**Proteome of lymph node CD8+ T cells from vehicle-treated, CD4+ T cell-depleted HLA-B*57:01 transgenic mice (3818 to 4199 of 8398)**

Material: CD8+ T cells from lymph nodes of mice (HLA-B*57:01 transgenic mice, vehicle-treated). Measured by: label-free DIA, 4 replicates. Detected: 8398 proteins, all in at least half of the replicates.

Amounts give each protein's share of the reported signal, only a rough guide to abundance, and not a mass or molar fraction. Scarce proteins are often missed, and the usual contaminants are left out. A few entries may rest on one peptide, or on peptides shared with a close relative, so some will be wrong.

| gene name | protein name | abundance (ppm) | detected in |
| --- | --- | --- | --- |
| Q80WR5 | UPF0688 protein C1orf174 homolog | 13 | 4/4 |
| Lin7c | Protein lin-7 homolog C | 13 | 4/4 |
| Acot8 | Acyl-coenzyme A thioesterase 8 | 13 | 4/4 |
| Trmt1l | tRNA (guanine(27)-N(2))-dimethyltransferase | 13 | 4/4 |
| Zmym2 | Zinc finger MYM-type protein 2 | 13 | 4/4 |
| Alg12 | Dol-P-Man:Man(7)GlcNAc(2)-PP-Dol alpha-1,6-mannosyltransferase | 13 | 4/4 |
| Tacc1 | Transforming acidic coiled-coil-containing protein 1 | 13 | 4/4 |
| Vps26a | Vacuolar protein sorting-associated protein 26A | 13 | 4/4 |
| Camkk1 | Calcium/calmodulin-dependent protein kinase kinase 1 | 13 | 4/4 |
| Rprd1a | Regulation of nuclear pre-mRNA domain-containing protein 1A | 13 | 4/4 |
| Stat5a | Signal transducer and activator of transcription 5A | 13 | 4/4 |
| Wrn | Bifunctional 3'-5' exonuclease/ATP-dependent helicase WRN | 13 | 4/4 |
| Suv39h1 | Histone-lysine N-methyltransferase SUV39H1 | 13 | 4/4 |
| Pan3 | PAN2-PAN3 deadenylation complex subunit Pan3 | 13 | 4/4 |
| Alkbh3 | Alpha-ketoglutarate-dependent dioxygenase alkB homolog 3 | 13 | 4/4 |
| Naa40 | N-alpha-acetyltransferase 40 | 13 | 4/4 |
| Znf687 | Zinc finger protein 687 | 13 | 4/4 |
| Noc3l | Nucleolar complex protein 3 homolog | 13 | 4/4 |
| Nr2c2 | Nuclear receptor subfamily 2 group C member 2 | 13 | 4/4 |
| Brd1 | Bromodomain-containing protein 1 | 13 | 4/4 |
| Hdac3 | Histone deacetylase 3 | 13 | 4/4 |
| Bst2 | Bone marrow stromal antigen 2 | 13 | 4/4 |
| Dusp23 | Dual specificity protein phosphatase 23 | 13 | 4/4 |
| Rmdn3 | Regulator of microtubule dynamics protein 3 | 13 | 4/4 |
| Eif2b4 | Translation initiation factor eIF2B subunit delta | 13 | 4/4 |
| Brms1 | Breast cancer metastasis-suppressor 1 homolog | 13 | 4/4 |
| Wrap73 | WD repeat-containing protein WRAP73 | 13 | 4/4 |
| Prkaca | cAMP-dependent protein kinase catalytic subunit alpha | 13 | 4/4 |
| Zfp36l1 | mRNA decay activator protein ZFP36L1 | 13 | 4/4 |
| Nmd3 | 60S ribosomal export protein NMD3 | 13 | 4/4 |
| Map3k3 | Mitogen-activated protein kinase kinase kinase 3 | 13 | 4/4 |
| Smg8 | Nonsense-mediated mRNA decay factor SMG8 | 13 | 4/4 |
| Zpr1 | Zinc finger protein ZPR1 | 13 | 4/4 |
| Mcl1 | Induced myeloid leukemia cell differentiation protein Mcl-1 homolog | 13 | 4/4 |
| Rimoc1 | RAB7A-interacting MON1-CCZ1 complex subunit 1 | 13 | 4/4 |
| Alg3 | Dol-P-Man:Man(5)GlcNAc(2)-PP-Dol alpha-1,3-mannosyltransferase | 13 | 4/4 |
| Ctdnep1 | CTD nuclear envelope phosphatase 1 | 13 | 4/4 |
| Tpsb2 | Tryptase beta-2 | 13 | 4/4 |
| Nfkbib | NF-kappa-B inhibitor beta | 13 | 4/4 |
| Ap3m2 | AP-3 complex subunit mu-2 | 12 | 4/4 |
| Acsl4 | Long-chain-fatty-acid--CoA ligase 4 | 12 | 4/4 |
| Elp6 | Elongator complex protein 6 | 12 | 4/4 |
| Xpo6 | Exportin-6 | 12 | 4/4 |
| Ssna1 | Microtubule nucleation factor SSNA1 | 12 | 4/4 |
| Tgm2 | Protein-glutamine gamma-glutamyltransferase 2 | 12 | 4/4 |
| Prkd3 | Serine/threonine-protein kinase D3 | 12 | 4/4 |
| Plaat3 | Phospholipase A and acyltransferase 3 | 12 | 4/4 |
| Als2cl | ALS2 C-terminal-like protein | 12 | 4/4 |
| Nfkbil1 | NF-kappa-B inhibitor-like protein 1 | 12 | 4/4 |
| Nsd3 | Histone-lysine N-methyltransferase NSD3 | 12 | 4/4 |
| Htt | Huntingtin | 12 | 4/4 |
| Nsmce1 | Non-structural maintenance of chromosomes element 1 homolog | 12 | 4/4 |
| Mad2l1bp | MAD2L1-binding protein | 12 | 4/4 |
| Gale | UDP-glucose 4-epimerase | 12 | 4/4 |
| Fbxl8 | F-box/LRR-repeat protein 8 | 12 | 4/4 |
| Gcdh | Glutaryl-CoA dehydrogenase, mitochondrial | 12 | 4/4 |
| Sp4 | Transcription factor Sp4 | 12 | 4/4 |
| Mrps26 | Small ribosomal subunit protein mS26 | 12 | 4/4 |
| Ctdspl2 | CTD small phosphatase-like protein 2 | 12 | 4/4 |
| Fastkd5 | FAST kinase domain-containing protein 5, mitochondrial | 12 | 4/4 |
| Mrps24 | Small ribosomal subunit protein uS3m | 12 | 4/4 |
| Kifc1 | Kinesin-like protein KIFC1 | 12 | 4/4 |
| Trmu | Mitochondrial tRNA-specific 2-thiouridylase 1 | 12 | 4/4 |
| Prkdc | DNA-dependent protein kinase catalytic subunit | 12 | 4/4 |
| Znf296 | Zinc finger protein 296 | 12 | 4/4 |
| Samd1 | Sterile alpha motif domain-containing protein 1 | 12 | 4/4 |
| Dhx34 | Probable ATP-dependent RNA helicase DHX34 | 12 | 4/4 |
| Ncoa2 | Nuclear receptor coactivator 2 | 12 | 4/4 |
| Tor2a | Torsin-2A | 12 | 4/4 |
| Mfsd10 | Major facilitator superfamily domain-containing protein 10 | 12 | 4/4 |
| Epb41l1 | Band 4.1-like protein 1 | 12 | 4/4 |
| Cwc25 | Pre-mRNA-splicing factor CWC25 homolog | 12 | 4/4 |
| Rmnd1 | Required for meiotic nuclear division protein 1 homolog | 12 | 4/4 |
| Vps52 | Vacuolar protein sorting-associated protein 52 homolog | 12 | 4/4 |
| Stn1 | CST complex subunit STN1 | 12 | 4/4 |
| Ppp3cc | Serine/threonine-protein phosphatase 2B catalytic subunit gamma isoform | 12 | 4/4 |
| Poglut1 | Protein O-glucosyltransferase 1 | 12 | 4/4 |
| Tbl2 | Transducin beta-like protein 2 | 12 | 4/4 |
| Timmdc1 | Complex I assembly factor TIMMDC1, mitochondrial | 12 | 4/4 |
| Gnpat | Dihydroxyacetone phosphate acyltransferase | 12 | 4/4 |
| Ccdc6 | Coiled-coil domain-containing protein 6 | 12 | 4/4 |
| FRRS1 | Ferric-chelate reductase 1 | 12 | 4/4 |
| Vps13c | Intermembrane lipid transfer protein VPS13C | 12 | 4/4 |
| Rab6b | Ras-related protein Rab-6B | 12 | 4/4 |
| Oas1a | 2'-5'-oligoadenylate synthase 1A | 12 | 4/4 |
| Pars2 | Probable proline--tRNA ligase, mitochondrial | 12 | 4/4 |
| E4f1 | Transcription factor E4F1 | 12 | 4/4 |
| Exosc2 | Exosome complex component RRP4 | 12 | 4/4 |
| Plin3 | Perilipin-3 | 12 | 4/4 |
| Rfx1 | MHC class II regulatory factor RFX1 | 12 | 4/4 |
| Zfyve19 | Abscission/NoCut checkpoint regulator | 12 | 4/4 |
| Ctc1 | CST complex subunit CTC1 | 12 | 4/4 |
| Tubgcp4 | Gamma-tubulin complex component 4 | 12 | 4/4 |
| Smpd2 | Sphingomyelin phosphodiesterase 2 | 12 | 4/4 |
| Smc2 | Structural maintenance of chromosomes protein 2 | 12 | 4/4 |
| Nln | Neurolysin, mitochondrial | 12 | 4/4 |
| Il1rap | Interleukin-1 receptor accessory protein | 12 | 4/4 |
| Pcm1 | Pericentriolar material 1 protein | 12 | 4/4 |
| Erg28 | Ergosterol biosynthetic protein 28 homolog | 12 | 4/4 |
| Nol9 | Polynucleotide 5'-hydroxyl-kinase NOL9 | 12 | 4/4 |
| Itprip | Inositol 1,4,5-trisphosphate receptor-interacting protein | 12 | 4/4 |
| Rgs3 | Regulator of G-protein signaling 3 | 12 | 4/4 |
| Acsl1 | Long-chain-fatty-acid--CoA ligase 1 | 12 | 4/4 |
| Ears2 | Nondiscriminating glutamyl-tRNA synthetase EARS2, mitochondrial | 12 | 4/4 |
| Mcm3ap | Germinal-center associated nuclear protein | 12 | 4/4 |
| Rab24 | Ras-related protein Rab-24 | 12 | 4/4 |
| Marchf5 | E3 ubiquitin-protein ligase MARCHF5 | 12 | 4/4 |
| Exoc4 | Exocyst complex component 4 | 12 | 4/4 |
| Atxn7l3b | Ataxin-7-like protein 3B | 12 | 4/4 |
| Ramac | RNA guanine-N7 methyltransferase activating subunit | 12 | 4/4 |
| Arid4a | AT-rich interactive domain-containing protein 4A | 12 | 4/4 |
| Dgcr8 | Microprocessor complex subunit DGCR8 | 12 | 4/4 |
| Mrpl54 | Large ribosomal subunit protein mL54 | 12 | 4/4 |
| Zc3h13 | Zinc finger CCCH domain-containing protein 13 | 12 | 4/4 |
| Abr | Active breakpoint cluster region-related protein | 12 | 4/4 |
| Parg | Poly(ADP-ribose) glycohydrolase | 12 | 4/4 |
| Cd300ld3 | CMRF35-like molecule 3 | 12 | 4/4 |
| Cwf19l2 | CWF19-like protein 2 | 12 | 4/4 |
| Ikzf4 | Zinc finger protein Eos | 12 | 4/4 |
| Rpap1 | RNA polymerase II-associated protein 1 | 12 | 4/4 |
| Tceanc2 | Transcription elongation factor A N-terminal and central domain-containing protein 2 | 12 | 4/4 |
| Cetn3 | Centrin-3 | 12 | 4/4 |
| Oxnad1 | Oxidoreductase NAD-binding domain-containing protein 1 | 12 | 4/4 |
| Ubap2 | Ubiquitin-associated protein 2 | 12 | 4/4 |
| Acsf3 | Malonate--CoA ligase ACSF3, mitochondrial | 12 | 4/4 |
| Ranbp9 | Ran-binding protein 9 | 12 | 4/4 |
| Cnn3 | Calponin-3 | 12 | 4/4 |
| Tsen34 | tRNA-splicing endonuclease subunit Sen34 | 12 | 4/4 |
| Ints8 | Integrator complex subunit 8 | 12 | 4/4 |
| Hid1 | Protein HID1 | 12 | 4/4 |
| Tbc1d2b | TBC1 domain family member 2B | 12 | 4/4 |
| Tmco4 | Transmembrane and coiled-coil domain-containing protein 4 | 12 | 4/4 |
| Alg9 | Alpha-1,2-mannosyltransferase ALG9 | 12 | 4/4 |
| Ufsp2 | Ufm1-specific protease 2 | 12 | 4/4 |
| Aida | Axin interactor, dorsalization-associated protein | 12 | 4/4 |
| Mbd3 | Methyl-CpG-binding domain protein 3 | 12 | 4/4 |
| Gpatch8 | G patch domain-containing protein 8 | 12 | 4/4 |
| Prpf39 | Pre-mRNA-processing factor 39 | 12 | 4/4 |
| Dennd4c | DENN domain-containing protein 4C | 12 | 4/4 |
| Clptm1l | Lipid scramblase CLPTM1L | 12 | 4/4 |
| Ercc4 | DNA repair endonuclease XPF | 12 | 4/4 |
| Ankzf1 | tRNA endonuclease ANKZF1 | 12 | 4/4 |
| Gphn | Gephyrin | 12 | 4/4 |
| Rpa3 | Replication protein A 14 kDa subunit | 12 | 4/4 |
| Syne2 | Nesprin-2 | 12 | 4/4 |
| Spg7 | Mitochondrial inner membrane m-AAA protease component paraplegin | 12 | 4/4 |
| Kat2a | Histone acetyltransferase KAT2A | 12 | 4/4 |
| Prf1 | Perforin-1 | 12 | 4/4 |
| Sptlc2 | Serine palmitoyltransferase 2 | 12 | 4/4 |
| Mapk9 | Mitogen-activated protein kinase 9 | 12 | 4/4 |
| Gid4 | Glucose-induced degradation protein 4 homolog | 12 | 4/4 |
| Nlrx1 | NLR family member X1 | 12 | 4/4 |
| Znf524 | Zinc finger protein 524 | 12 | 4/4 |
| Ltf | Lactotransferrin | 12 | 4/4 |
| Anapc7 | Anaphase-promoting complex subunit 7 | 12 | 4/4 |
| Chd7 | Chromodomain-helicase-DNA-binding protein 7 | 12 | 4/4 |
| Cdkn2c | Cyclin-dependent kinase 4 inhibitor C | 12 | 4/4 |
| Myof | Myoferlin | 12 | 4/4 |
| Gatb | Glutamyl-tRNA(Gln) amidotransferase subunit B, mitochondrial | 12 | 4/4 |
| Gpr68 | G-protein coupled receptor 68 | 12 | 4/4 |
| Nfrkb | Nuclear factor related to kappa-B-binding protein | 12 | 4/4 |
| B4gat1 | Beta-1,4-glucuronyltransferase 1 | 12 | 4/4 |
| Ddrgk1 | DDRGK domain-containing protein 1 | 12 | 4/4 |
| Tgs1 | Trimethylguanosine synthase | 12 | 4/4 |
| Zcchc17 | Zinc finger CCHC domain-containing protein 17 | 12 | 4/4 |
| Phf10 | PHD finger protein 10 | 12 | 4/4 |
| Commd4 | COMM domain-containing protein 4 | 12 | 4/4 |
| Mlycd | Malonyl-CoA decarboxylase, mitochondrial | 12 | 4/4 |
| Tomm22 | Mitochondrial import receptor subunit TOM22 homolog | 12 | 4/4 |
| Cactin | Splicing factor Cactin | 12 | 4/4 |
| Ints4 | Integrator complex subunit 4 | 12 | 4/4 |
| S100pbp | S100P-binding protein | 12 | 4/4 |
| Gtf2h1 | General transcription factor IIH subunit 1 | 12 | 4/4 |
| Stard5 | StAR-related lipid transfer protein 5 | 12 | 4/4 |
| Slc7a6os | Probable RNA polymerase II nuclear localization protein SLC7A6OS | 12 | 4/4 |
| Taf5l | TAF5-like RNA polymerase II p300/CBP-associated factor-associated factor 65 kDa subunit 5L | 12 | 4/4 |
| Cdk19 | Cyclin-dependent kinase 19 | 12 | 4/4 |
| Agap3 | Arf-GAP with GTPase, ANK repeat and PH domain-containing protein 3 | 12 | 4/4 |
| Fra10ac1 | Protein FRA10AC1 homolog | 12 | 4/4 |
| Adam17 | Disintegrin and metalloproteinase domain-containing protein 17 | 12 | 4/4 |
| Cryzl1 | Quinone oxidoreductase-like protein 1 | 12 | 4/4 |
| Q9CWU4 | UPF0690 protein C1orf52 homolog | 12 | 4/4 |
| Kgd4 | Alpha-ketoglutarate dehydrogenase component 4 | 12 | 4/4 |
| Ythdf1 | YTH domain-containing family protein 1 | 12 | 4/4 |
| Gtf2e1 | General transcription factor IIE subunit 1 | 12 | 4/4 |
| Cops7b | COP9 signalosome complex subunit 7b | 12 | 4/4 |
| Scfd2 | Sec1 family domain-containing protein 2 | 12 | 4/4 |
| Hps5 | BLOC-2 complex member HPS5 | 12 | 4/4 |
| Ttc3 | E3 ubiquitin-protein ligase TTC3 | 12 | 4/4 |
| Sra1 | Steroid receptor RNA activator 1 | 12 | 4/4 |
| Lztfl1 | Leucine zipper transcription factor-like protein 1 | 12 | 4/4 |
| Svbp | Small vasohibin-binding protein | 12 | 4/4 |
| Ergic2 | Endoplasmic reticulum-Golgi intermediate compartment protein 2 | 12 | 4/4 |
| Polg2 | DNA polymerase subunit gamma-2 | 12 | 4/4 |
| Fbxo6 | F-box only protein 6 | 12 | 4/4 |
| Gpatch1 | G patch domain-containing protein 1 | 12 | 4/4 |
| Nedd4l | E3 ubiquitin-protein ligase NEDD4-like | 12 | 4/4 |
| Rcbtb2 | RCC1 and BTB domain-containing protein 2 | 12 | 4/4 |
| Wrap53 | Telomerase Cajal body protein 1 | 12 | 4/4 |
| Nlrc5 | Protein NLRC5 | 12 | 4/4 |
| Ids | Iduronate 2-sulfatase | 12 | 4/4 |
| Stxbp5 | Syntaxin-binding protein 5 | 12 | 4/4 |
| Phax | Phosphorylated adapter RNA export protein | 12 | 4/4 |
| Mapkapk2 | MAP kinase-activated protein kinase 2 | 11 | 4/4 |
| Ube4a | Ubiquitin conjugation factor E4 A | 11 | 4/4 |
| Ube2g1 | Ubiquitin-conjugating enzyme E2 G1 | 11 | 4/4 |
| Trappc11 | Trafficking protein particle complex subunit 11 | 11 | 4/4 |
| Ngdn | Neuroguidin | 11 | 4/4 |
| Dctpp1 | dCTP pyrophosphatase 1 | 11 | 4/4 |
| Nanp | N-acylneuraminate-9-phosphatase | 11 | 4/4 |
| Kbtbd4 | Kelch repeat and BTB domain-containing protein 4 | 11 | 4/4 |
| Ccz1 | Vacuolar fusion protein CCZ1 homolog | 11 | 4/4 |
| Mtmr9 | Myotubularin-related protein 9 | 11 | 4/4 |
| Prkag2 | 5'-AMP-activated protein kinase subunit gamma-2 | 11 | 4/4 |
| Zfpl1 | Zinc finger protein-like 1 | 11 | 4/4 |
| Pigu | GPI-anchor transamidase component PIGU | 11 | 4/4 |
| Rbm12b2 | RNA-binding protein 12B-B | 11 | 4/4 |
| Selenok | Selenoprotein K | 11 | 4/4 |
| Ccny | Cyclin-Y | 11 | 4/4 |
| Ipo11 | Importin-11 | 11 | 4/4 |
| Cnpy3 | Protein canopy homolog 3 | 11 | 4/4 |
| Cbr2 | Carbonyl reductase [NADPH] 2 | 11 | 4/4 |
| Angel2 | Protein angel homolog 2 | 11 | 4/4 |
| Stx5 | Syntaxin-5 | 11 | 4/4 |
| Sin3b | Paired amphipathic helix protein Sin3b | 11 | 4/4 |
| Vps33a | Vacuolar protein sorting-associated protein 33A | 11 | 4/4 |
| Elk3 | ETS domain-containing protein Elk-3 | 11 | 4/4 |
| Hint3 | Adenosine 5'-monophosphoramidase HINT3 | 11 | 4/4 |
| Znfx1 | NFX1-type zinc finger-containing protein 1 | 11 | 4/4 |
| Dvl2 | Segment polarity protein dishevelled homolog DVL-2 | 11 | 4/4 |
| Dnajc15 | DnaJ homolog subfamily C member 15 | 11 | 4/4 |
| Tada1 | Transcriptional adapter 1 | 11 | 4/4 |
| Smpdl3a | Cyclic GMP-AMP phosphodiesterase SMPDL3A | 11 | 4/4 |
| Casc3 | Protein CASC3 | 11 | 4/4 |
| Ppp1r21 | Protein phosphatase 1 regulatory subunit 21 | 11 | 4/4 |
| Cnot7 | CCR4-NOT transcription complex subunit 7 | 11 | 4/4 |
| Hccs | Holocytochrome c-type synthase | 11 | 4/4 |
| Msh3 | DNA mismatch repair protein Msh3 | 11 | 4/4 |
| Phc2 | Polyhomeotic-like protein 2 | 11 | 4/4 |
| Khdc4 | KH homology domain-containing protein 4 | 11 | 4/4 |
| Nom1 | Nucleolar MIF4G domain-containing protein 1 | 11 | 4/4 |
| Tgfbrap1 | Transforming growth factor-beta receptor-associated protein 1 | 11 | 4/4 |
| Nmral1 | NmrA-like family domain-containing protein 1 | 11 | 4/4 |
| Paxx | Protein PAXX | 11 | 4/4 |
| Psme3ip1 | PSME3-interacting protein | 11 | 4/4 |
| Znf668 | Zinc finger protein 668 | 11 | 4/4 |
| Pgp | Glycerol-3-phosphate phosphatase | 11 | 4/4 |
| Coa7 | Cytochrome c oxidase assembly factor 7 | 11 | 4/4 |
| Slc35e1 | Solute carrier family 35 member E1 | 11 | 4/4 |
| Glmn | Glomulin | 11 | 4/4 |
| Myo1c | Unconventional myosin-Ic | 11 | 4/4 |
| Atp6v1h | V-type proton ATPase subunit H | 11 | 4/4 |
| Washc2 | WASH complex subunit 2 | 11 | 4/4 |
| Entpd5 | Ectonucleoside triphosphate diphosphohydrolase 5 | 11 | 4/4 |
| Sema4b | Semaphorin-4B | 11 | 4/4 |
| Traf2 | TNF receptor-associated factor 2 | 11 | 4/4 |
| Akna | Microtubule organization protein AKNA | 11 | 4/4 |
| Tma7 | Translation machinery-associated protein 7 | 11 | 4/4 |
| Cdc45 | Cell division control protein 45 homolog | 11 | 4/4 |
| Sorl1 | Sortilin-related receptor | 11 | 4/4 |
| Cdk2 | Cyclin-dependent kinase 2 | 11 | 4/4 |
| Spart | Spartin | 11 | 4/4 |
| Aftph | Aftiphilin | 11 | 4/4 |
| Pfkfb2 | 6-phosphofructo-2-kinase/fructose-2,6-bisphosphatase 2 | 11 | 4/4 |
| Dnajc24 | DnaJ homolog subfamily C member 24 | 11 | 4/4 |
| Pan2 | PAN2-PAN3 deadenylation complex catalytic subunit Pan2 | 11 | 4/4 |
| Rere | Arginine-glutamic acid dipeptide repeats protein | 11 | 4/4 |
| Gpaa1 | GPI-anchor transamidase component GPAA1 | 11 | 4/4 |
| Pde6d | Retinal rod rhodopsin-sensitive cGMP 3',5'-cyclic phosphodiesterase subunit delta | 11 | 4/4 |
| Pip4k2a | Phosphatidylinositol 5-phosphate 4-kinase type-2 alpha | 11 | 4/4 |
| Filip1l | Filamin A-interacting protein 1-like | 11 | 4/4 |
| Chmp2a | Charged multivesicular body protein 2a | 11 | 4/4 |
| Narf | Nuclear prelamin A recognition factor | 11 | 4/4 |
| Parp2 | Poly [ADP-ribose] polymerase 2 | 11 | 4/4 |
| Thumpd2 | U6 snRNA (guanine-N(2))-methyltransferase THUMPD2 | 11 | 4/4 |
| Clcc1 | Chloride channel CLIC-like protein 1 | 11 | 4/4 |
| Hdac7 | Histone deacetylase 7 | 11 | 4/4 |
| Usp25 | Ubiquitin carboxyl-terminal hydrolase 25 | 11 | 4/4 |
| Odr4 | Protein odr-4 homolog | 11 | 4/4 |
| Znf24 | Zinc finger protein 24 | 11 | 4/4 |
| Smg1 | Serine/threonine-protein kinase SMG1 | 11 | 4/4 |
| Rab3gap2 | Rab3 GTPase-activating protein non-catalytic subunit | 11 | 4/4 |
| Kmt2d | Histone-lysine N-methyltransferase 2D | 11 | 4/4 |
| Sirt2 | NAD-dependent protein deacetylase sirtuin-2 | 11 | 4/4 |
| Akt1s1 | Proline-rich AKT1 substrate 1 | 11 | 4/4 |
| Tle4 | Transducin-like enhancer protein 4 | 11 | 4/4 |
| Far1 | Fatty acyl-CoA reductase 1 | 11 | 4/4 |
| Mmab | Corrinoid adenosyltransferase MMAB | 11 | 4/4 |
| Dhx57 | Putative ATP-dependent RNA helicase DHX57 | 11 | 4/4 |
| Fam107b | Protein FAM107B | 11 | 4/4 |
| Sirt5 | NAD-dependent protein deacylase sirtuin-5, mitochondrial | 11 | 4/4 |
| Zw10 | Centromere/kinetochore protein zw10 homolog | 11 | 4/4 |
| Atpaf2 | ATP synthase mitochondrial F1 complex assembly factor 2 | 11 | 4/4 |
| P06330 | Ig heavy chain V region AC38 205.12 | 11 | 4/4 |
| Rpp40 | Ribonuclease P protein subunit p40 | 11 | 4/4 |
| Bnip2 | BCL2/adenovirus E1B 19 kDa protein-interacting protein 2 | 11 | 4/4 |
| Nfatc3 | Nuclear factor of activated T-cells, cytoplasmic 3 | 11 | 4/4 |
| Tulp3 | Tubby-related protein 3 | 11 | 4/4 |
| Oxa1l | Mitochondrial inner membrane protein OXA1L | 11 | 4/4 |
| Clpb | Mitochondrial disaggregase | 11 | 4/4 |
| Pi4kb | Phosphatidylinositol 4-kinase beta | 11 | 4/4 |
| Actr5 | Actin-related protein 5 | 11 | 4/4 |
| Cox7a2l | Cytochrome c oxidase subunit 7A2-like, mitochondrial | 11 | 4/4 |
| Mrpl20 | Large ribosomal subunit protein bL20m | 11 | 4/4 |
| Nedd4 | E3 ubiquitin-protein ligase NEDD4 | 11 | 4/4 |
| Med10 | Mediator of RNA polymerase II transcription subunit 10 | 11 | 4/4 |
| Jmjd1c | Probable JmjC domain-containing histone demethylation protein 2C | 11 | 4/4 |
| Prg2 | Bone marrow proteoglycan | 11 | 4/4 |
| Ofd1 | Centriole and centriolar satellite protein OFD1 | 11 | 4/4 |
| Taf6l | TAF6-like RNA polymerase II p300/CBP-associated factor-associated factor 65 kDa subunit 6L | 11 | 4/4 |
| Epn1 | Epsin-1 | 11 | 4/4 |
| H6pd | GDH/6PGL endoplasmic bifunctional protein | 11 | 4/4 |
| Anxa4 | Annexin A4 | 11 | 4/4 |
| Yrdc | Threonylcarbamoyl-AMP synthase | 11 | 4/4 |
| Map3k7 | Mitogen-activated protein kinase kinase kinase 7 | 11 | 4/4 |
| Mocs3 | Adenylyltransferase and sulfurtransferase MOCS3 | 11 | 4/4 |
| Lsg1 | Large subunit GTPase 1 homolog | 11 | 4/4 |
| Atp2a1 | Sarcoplasmic/endoplasmic reticulum calcium ATPase 1 | 11 | 2/4 |
| Cbx4 | E3 SUMO-protein ligase CBX4 | 11 | 4/4 |
| Spast | Spastin | 11 | 4/4 |
| Ifrd1 | Interferon-related developmental regulator 1 | 11 | 4/4 |
| Ivns1abp | Influenza virus NS1A-binding protein homolog | 11 | 4/4 |
| Mtmr1 | Phosphatidylinositol-3-phosphate phosphatase MTMR1 | 11 | 4/4 |
| Gde1 | Glycerophosphodiester phosphodiesterase 1 | 11 | 4/4 |
| Ergic1 | Endoplasmic reticulum-Golgi intermediate compartment protein 1 | 11 | 4/4 |
| Btla | B- and T-lymphocyte attenuator | 11 | 4/4 |
| Rdh12 | Retinol dehydrogenase 12 | 11 | 4/4 |
| Tk1 | Thymidine kinase, cytosolic | 11 | 4/4 |
| Rdh11 | Retinol dehydrogenase 11 | 11 | 4/4 |
| Pih1d1 | PIH1 domain-containing protein 1 | 11 | 4/4 |
| Marcksl1 | MARCKS-related protein | 11 | 4/4 |
| Diaph2 | Protein diaphanous homolog 2 | 11 | 4/4 |
| Reep4 | Receptor expression-enhancing protein 4 | 11 | 4/4 |
| Polr3b | DNA-directed RNA polymerase III subunit RPC2 | 11 | 4/4 |
| Patl1 | Protein PAT1 homolog 1 | 11 | 4/4 |
| Peds1 | Plasmanylethanolamine desaturase 1 | 11 | 4/4 |
| Pecam1 | Platelet endothelial cell adhesion molecule | 11 | 4/4 |
| Fbxl20 | F-box/LRR-repeat protein 20 | 11 | 4/4 |
| Map3k9 | Mitogen-activated protein kinase kinase kinase 9 | 11 | 4/4 |
| Gfm2 | Ribosome-releasing factor 2, mitochondrial | 11 | 4/4 |
| Asap1 | Arf-GAP with SH3 domain, ANK repeat and PH domain-containing protein 1 | 11 | 4/4 |
| Chkb | Choline/ethanolamine kinase | 11 | 4/4 |
| Elp4 | Elongator complex protein 4 | 11 | 4/4 |
| Rnpc3 | RNA-binding region-containing protein 3 | 11 | 4/4 |
| Atad1 | Outer mitochondrial transmembrane helix translocase | 11 | 4/4 |
| Itpr1 | Inositol 1,4,5-trisphosphate-gated calcium channel ITPR1 | 11 | 4/4 |
| Stub1 | E3 ubiquitin-protein ligase CHIP | 11 | 4/4 |
| Crtc1 | CREB-regulated transcription coactivator 1 | 11 | 4/4 |
| Tk2 | Thymidine kinase 2, mitochondrial | 11 | 4/4 |
| Thap12 | 52 kDa repressor of the inhibitor of the protein kinase | 11 | 4/4 |
| Scyl3 | Protein-associating with the carboxyl-terminal domain of ezrin | 11 | 4/4 |
| Bmp2k | BMP-2-inducible protein kinase | 11 | 4/4 |
| Haus5 | HAUS augmin-like complex subunit 5 | 11 | 4/4 |
| Dop1b | Protein DOP1B | 11 | 4/4 |
| Trip13 | Pachytene checkpoint protein 2 homolog | 11 | 4/4 |
| Casp7 | Caspase-7 | 11 | 4/4 |
| Gigyf1 | GRB10-interacting GYF protein 1 | 11 | 4/4 |
| Arhgap18 | Rho GTPase-activating protein 18 | 11 | 4/4 |
| Ttc27 | Tetratricopeptide repeat protein 27 | 11 | 4/4 |
| Cdpf1 | Cysteine-rich DPF motif domain-containing protein 1 | 11 | 4/4 |
| Nedd1 | Protein NEDD1 | 11 | 4/4 |
| Arid2 | AT-rich interactive domain-containing protein 2 | 11 | 4/4 |
| Spg21 | Maspardin | 11 | 4/4 |
| Gemin2 | Gem-associated protein 2 | 11 | 4/4 |
| Lsm1 | U6 snRNA-associated Sm-like protein LSm1 | 11 | 4/4 |
| Znf330 | Zinc finger protein 330 | 11 | 4/4 |
| Baz2a | Bromodomain adjacent to zinc finger domain protein 2A | 11 | 4/4 |
| Ldah | Lipid droplet-associated hydrolase | 11 | 4/4 |
| Mtmr6 | Phosphatidylinositol-3,5-bisphosphate 3-phosphatase MTMR6 | 11 | 4/4 |
| Gm12250 | Interferon-gamma-inducible GTPase 10 | 11 | 4/4 |
| Cnst | Consortin | 11 | 4/4 |
| Rab17 | Ras-related protein Rab-17 | 11 | 4/4 |
| Med6 | Mediator of RNA polymerase II transcription subunit 6 | 11 | 4/4 |
| Dxo | Decapping and exoribonuclease protein | 10 | 4/4 |
| Stk25 | Serine/threonine-protein kinase 25 | 10 | 4/4 |
| Cep95 | Centrosomal protein of 95 kDa | 10 | 4/4 |
| Cep41 | Centrosomal protein of 41 kDa | 10 | 4/4 |
| Nin | Ninein | 10 | 4/4 |
| Anapc5 | Anaphase-promoting complex subunit 5 | 10 | 4/4 |
| Cox14 | Cytochrome c oxidase assembly protein COX14 | 10 | 4/4 |
| Anxa1 | Annexin A1 | 10 | 4/4 |
| Gle1 | mRNA export factor GLE1 | 10 | 4/4 |